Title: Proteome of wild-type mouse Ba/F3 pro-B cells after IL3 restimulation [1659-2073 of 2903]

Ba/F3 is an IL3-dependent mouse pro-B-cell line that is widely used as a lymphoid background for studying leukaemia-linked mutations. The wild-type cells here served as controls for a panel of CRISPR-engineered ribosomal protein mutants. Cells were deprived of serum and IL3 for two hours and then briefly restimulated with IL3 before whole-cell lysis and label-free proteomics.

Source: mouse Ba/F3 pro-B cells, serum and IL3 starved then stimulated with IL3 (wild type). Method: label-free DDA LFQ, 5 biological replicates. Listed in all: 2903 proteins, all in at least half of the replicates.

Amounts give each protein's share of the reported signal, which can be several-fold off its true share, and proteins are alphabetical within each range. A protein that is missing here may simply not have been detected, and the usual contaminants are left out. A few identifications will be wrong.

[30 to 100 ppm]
Aaas [P58742]; Abcd3 [P55096]; Abitram [Q80ZQ9]; Acap1 [Q8K2H4]; Acsf2 [Q8VCW8]; Acss2 [Q9QXG4]; Ada [P03958]; Adpgk [Q8VDL4]; Adprh [P54923].
Agfg1 [Q8K2K6]; Ago2 [Q8CJG0]; Anapc5 [Q8BTZ4]; Ap3b1 [Q9Z1T1]; Apbb1ip [Q8R5A3]; Apmap [Q9D7N9]; Apoo [Q9DCZ4]; Arfip1 [G5E8V9]; Arhgap17 [Q3UIA2].
Arl3 [Q9WUL7]; Armc6 [Q8BNU0]; Arpc5l [Q9D898]; Asf1b [Q9DAP7]; Asl [Q91YI0]; Atp13a1 [Q9EPE9]; Atp5mk [Q78IK2]; Atp6v1c1 [Q9Z1G3]; Atp6v1e1 [P50518].
Atp6v1f [Q9D1K2]; Atp6v1g1 [Q9CR51]; B2m [P01887]; Babam2 [Q8K3W0]; Bag2 [Q91YN9]; Baz1a [O88379]; Bcat2 [O35855]; Bcl2 [P10417]; Bcl2l13 [P59017].
Bola1 [Q9D8S9]; Bpnt1 [Q9Z0S1]; Bud23 [Q9CY21]; Bysl [O54825]; Cbfa2t3 [O54972]; Ccdc22 [Q9JIG7]; Ccdc47 [Q9D024]; Ccdc88b [Q4QRL3]; Cd48 [P18181].
Cdc16 [Q8R349]; Cdc73 [Q8JZM7]; Cetn2 [Q9R1K9]; Chaf1a [Q9QWF0]; Chchd4 [Q8VEA4]; Chlsn [Q9CXL3]; Ciao2b [Q9D187]; Cisd2 [Q9CQB5]; Cks1b [P61025].
Clasp2 [Q8BRT1]; Clpp [O88696]; Clpx [Q9JHS4]; Clta [O08585]; Cmas [Q99KK2]; Cnot2 [Q8C5L3]; Cnot9 [Q9JKY0]; Coa3 [Q9D2R6]; Commd2 [Q8BXC6].
Commd3 [Q63829]; Comtd1 [Q8BIG7]; Cops7b [Q8BV13]; Cox6c [Q9CPQ1]; Cpox [P36552]; Cpt2 [P52825]; Creg1 [O88668]; Crlf3 [Q9Z2L7]; Crnkl1 [P63154].
Cryz [P47199]; Cryzl1 [Q921W4]; Csnk2a2 [O54833]; Csrp1 [P97315]; Cstb [Q62426]; Ctcf [Q61164]; Ctdp1 [Q7TSG2]; Ctnna1 [P26231]; Ctnnbl1 [Q9CWL8].
Ctr9 [Q62018]; Ctsa [P16675]; Cul3 [Q9JLV5]; Cuta [Q9CQ89]; Cwc22 [Q8C5N3]; Cyfip1 [Q7TMB8]; Cyp20a1 [Q8BKE6]; Dad1 [P61804]; Dap3 [Q9ER88].
Dcaf8 [Q8N7N5]; Dctn4 [Q8CBY8]; Ddx23 [D3Z0M9]; Ddx24 [Q9ESV0]; Denr [Q9CQJ6]; Dera [Q91YP3]; Dhx29 [Q6PGC1]; Dnaja3 [Q99M87]; Dnajb1 [Q9QYJ3].
Dnajc11 [Q5U458]; Dpf2 [Q61103]; Dph5 [Q9CWQ0]; Dpp9 [Q8BVG4]; Drap1 [Q9D6N5]; Drg2 [Q9QXB9]; Dtd1 [Q9DD18]; Dynlrb1 [P62627]; Dynlt1 [P51807].
Echdc1 [Q9D9V3]; Edc3 [Q8K2D3]; Eefsec [Q9JHW4]; Efl1 [Q8C0D5]; Eif1ad [Q3THJ3]; Eif4a2 [P10630]; Eif4e2 [Q8BMB3]; Elp3 [Q9CZX0]; Emc2 [Q9CRD2].
Emc8 [O70378]; Emilin2 [Q8K482]; Enah [Q03173]; Eno3 [P21550]; Enoph1 [Q8BGB7]; Epb41l2 [O70318]; Eps15l1 [Q60902]; Erap1 [Q9EQH2]; Ergic1 [Q9DC16].
Eri1 [Q7TMF2]; Esf1 [Q3V1V3]; Exosc4 [Q921I9]; Exosc5 [Q9CRA8]; Exosc7 [Q9D0M0]; Exosc8 [Q9D753]; Fads1 [Q920L1]; Fads2 [Q9Z0R9]; Faf2 [Q3TDN2].
Fam3c [Q91VU0]; Flii [Q9JJ28]; Fmnl1 [Q9JL26]; Fnta [Q61239]; Frg1 [P97376]; Fth1 [P09528]; Ftl1 [P29391]; Fto [Q8BGW1]; Fxn [O35943].
Galk2 [Q68FH4]; Gatad2a [Q8CHY6]; Gcsh [Q91WK5]; Gid8 [Q9D7M1]; Git2 [Q9JLQ2]; Gk [Q64516]; Glb1 [P23780]; Glrx [Q9QUH0]; Gng12 [Q9DAS9].
Gnl3l [Q6PGG6]; Gpt2 [Q8BGT5]; Gsn [P13020]; Gtf2b [P62915]; Gtf2f2 [Q8R0A0]; Guk1 [Q64520]; Gyg1 [Q9R062]; Hacd3 [Q8K2C9]; Higd1a [Q9JLR9].
Hint2 [Q9D0S9]; Hmbs [P22907]; Iap [P03975]; Igfbp4 [P47879]; Ilkap [Q8R0F6]; Imp3 [Q921Y2]; Ints1 [Q6P4S8]; IntS13 [Q8QZV7]; Ints7 [Q7TQK1].
Ints9 [Q8K114]; Jak1 [P52332]; Kif2a [P28740]; Klhdc4 [Q921I2]; Kras [P32883]; Lactb2 [Q99KR3]; Lamp1 [P11438]; Lamtor3 [O88653]; Lamtor5 [Q9D1L9].
Lancl1 [O89112]; Larp4b [Q6A0A2]; Larp7 [Q05CL8]; Las1l [A2BE28]; Letm1 [Q9Z2I0]; Lin7c [O88952]; Lrpap1 [P55302]; LRWD1 [Q8BUI3]; Lsm14a [Q8K2F8].
Lsm3 [P62311]; Lsm5 [P62322]; Lyn [P25911]; Mad2l1 [Q9Z1B5]; Man2b1 [O09159]; Map2k2 [Q63932]; Mdp1 [Q9D967]; Mecr [Q9DCS3]; Mettl13 [Q91YR5].
Mettl26 [Q9DCS2]; Mix23 [Q8R3Q6]; Mlkl [Q9D2Y4]; Mmut [P16332]; Mob1a [Q921Y0]; Morf4l2 [Q9R0Q4]; Mpi [Q924M7]; Mpst [Q99J99]; Mre11 [Q61216].
Mrfap1 [Q9CQL7]; Mrpl1 [Q99N96]; Mrpl10 [Q3TBW2]; Mrpl23 [O35972]; Mrpl44 [Q9CY73]; Mrpl46 [Q9EQI8]; Mrps17 [Q9CQE3]; Mrps23 [Q8VE22]; Mrps26 [Q80ZS3].
Mrps27 [Q8BK72]; Mrps30 [Q9D0G0]; Mrps35 [Q8BJZ4]; Mtarc2 [Q922Q1]; Mtco1 [P00397]; Mtx1 [P47802]; Mvd [Q99JF5]; Mycbp [Q9EQS3]; Myo1g [Q5SUA5].
Nae1 [Q8VBW6]; Napsa [O09043]; Naxd [Q9CZ42]; Ncf2 [O70145]; Ncoa5 [Q91W39]; Ndc1 [Q8VCB1]; Ndufs3 [Q9DCT2]; Nfkb2 [Q9WTK5]; Ngdn [Q9DB96].
Nhlrc2 [Q8BZW8]; Nmd3 [Q99L48]; Nmral1 [Q8K2T1]; Nop14 [Q8R3N1]; Nqo2 [Q9JI75]; Nsa2 [Q9CR47]; Nsdhl [Q9R1J0]; Nt5dc1 [Q8C5P5]; Nubp1 [Q9R060].
Nubp2 [Q9R061]; Nufip2 [Q5F2E7]; Nup188 [Q6ZQH8]; Nup35 [Q8R4R6]; Nup43 [P59235]; Nup58 [Q8R332]; Nup85 [Q8R480]; Ociad1 [Q9CRD0]; Opa1 [P58281].
Osgep [Q8BWU5]; Otud4 [B2RRE7]; Otud6b [Q8K2H2]; MLV-related proviral Env polyprotein (P10404); Paf1 [Q8K2T8]; Pam16 [Q9CQV1]; Papola [Q61183]; Papss1 [Q60967]; Parn [Q8VDG3].
Pbk [Q9JJ78]; Pccb [Q99MN9]; Pdcl3 [Q8BVF2]; Pdk3 [Q922H2]; Pdxdc1 [Q99K01]; Pef1 [Q8BFY6]; Pelo [Q80X73]; Pepd [Q11136]; Phpt1 [Q9DAK9].
Picalm [Q7M6Y3]; Pigs [Q6PD26]; Pik3r1 [P26450]; Pin4 [Q9CWW6]; Plin3 [Q9DBG5]; Pnkp [Q9JLV6]; Pno1 [Q9CPS7]; Pofut1 [Q91ZW2]; Poldip2 [Q91VA6].
Pole3 [Q9JKP7]; Polr1c [P52432]; Polr2g [P62488]; Polr2j [O08740]; Pomp [Q9CQT5]; Ppan [Q91YU8]; Ppil1 [Q9D0W5]; Ppp4c [P97470]; Ppt1 [O88531].
Prim2 [P33610]; Prkaca [P05132]; Prmt7 [Q922X9]; Prpf38a [Q4FK66]; Prpsap2 [Q8R574]; Prrc2a [Q7TSC1]; Psmg2 [Q9EST4]; Psmg3 [Q9CZH3]; Psmg4 [P0C7N9].
Ptgs1 [P22437]; Ptpn11 [P35235]; Purb [O35295]; Pym1 [Q8CHP5]; Qki [Q9QYS9]; Rab21 [P35282]; Rab8a [P55258]; Rad23a [P54726]; Rbm12 [Q8R4X3].
Rbm15 [Q0VBL3]; Rbm19 [Q8R3C6]; Rbm22 [Q8BHS3]; Rbm26 [Q6NZN0]; Rbm27 [Q5SFM8]; Rbx1 [P62878]; Rcl1 [Q9JJT0]; Rcn1 [Q05186]; Rcn2 [Q8BP92].
Rcor1 [Q8CFE3]; Rcsd1 [Q3UZA1]; Rela [Q04207]; Rnaseh2b [Q80ZV0]; Rnf20 [Q5DTM8]; Rnf213 [E9Q555]; Rpap3 [Q9D706]; Rpia [P47968]; Rpl36a [P83882].
Rps29 [P62274]; Rrp1 [P56183]; Rrp7a [Q9D1C9]; Rwdd1 [Q9CQK7]; S100a6 [P14069]; Sash3 [Q8K352]; Sbds [P70122]; Scly [Q9JLI6]; Scyl1 [Q9EQC5].
Sdad1 [Q80UZ2]; Sdsl [Q8R238]; Sec24b [Q80ZX0]; Seh1l [Q8R2U0]; Sel1l [Q9Z2G6]; Septin8 [Q8CHH9]; Sh3gl1 [Q62419]; Sin3a [Q60520]; Slirp [Q9D8T7].
Smarcc2 [Q6PDG5]; Smarcd2 [Q99JR8]; Smyd5 [Q3TYX3]; Snx6 [Q6P8X1]; Sord [Q64442]; Spcs2 [Q9CYN2]; Spn [P15702]; Srprb [P47758]; Srsf9 [Q9D0B0].
Stk24 [Q99KH8]; Stk4 [Q9JI11]; Sumo2 [P61957]; Suz12 [Q80U70]; Syk [P48025]; Synj2bp [Q9D6K5]; Tbc1d15 [Q9CXF4]; Tbrg4 [Q91YM4]; Tes [P47226].
Tgm2 [P21981]; Thoc5 [Q8BKT7]; Thoc6 [Q5U4D9]; Thumpd3 [P97770]; Timm9 [Q9WV98]; Tk1 [P04184]; Tkfc [Q8VC30]; Tmed5 [Q9CXE7]; Tmx1 [Q8VBT0].
Tmx3 [Q8BXZ1]; Tnpo2 [Q99LG2]; Tp53bp1 [P70399]; Tra2a [Q6PFR5]; Tradd [Q3U0V2]; Trmt6 [Q8CE96]; Trnt1 [Q8K1J6]; Ttc1 [Q91Z38]; Ttc27 [Q8CD92].
Tubg1 [P83887]; Txlna [Q6PAM1]; Txndc12 [Q9CQU0]; Ube2o [Q6ZPJ3]; Ube2s [Q921J4]; Ube4b [Q9ES00]; Ubqln4 [Q99NB8]; Ubr2 [Q6WKZ8]; Ubr5 [Q80TP3].
Ufc1 [Q9CR09]; Uqcr10 [Q8R1I1]; Uqcrb [Q9D855]; Uqcrh [P99028]; Utp20 [Q5XG71]; Utp3 [Q9JI13]; Utp6 [Q8VCY6]; Vac14 [Q80WQ2]; Vamp3 [P63024].
Vav1 [P27870]; Virma [A2AIV2]; Vps13a [Q5H8C4]; Vps13c [Q8BX70]; Vps26a [P40336]; Vps26b [Q8C0E2]; Vps36 [Q91XD6]; Vta1 [Q9CR26]; Wipf1 [Q8K1I7].
Xpo4 [Q9ESJ0]; Xrcc5 [P27641]; Ykt6 [Q9CQW1]; Zc3h11a [Q6NZF1]; Zc3h18 [Q0P678]; Zfr [O88532]; Znf330 [Q922H9]; Znf622 [Q91VY9]; Znf638 [Q61464].
Zyx [Q62523].